# SBF2, SET binding factor 2 in Sus scrofa [I3LU78]

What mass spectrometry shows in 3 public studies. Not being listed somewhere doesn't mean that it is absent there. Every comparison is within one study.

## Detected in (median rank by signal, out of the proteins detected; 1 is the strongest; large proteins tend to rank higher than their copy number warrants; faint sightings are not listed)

- lung — rank 2800 of 6100 (1 study)
- anterior pituitary cells — rank 4100 of 6400 (1 study)
- pancreatic ductal organoids — rank 5000 of 8300 (1 study)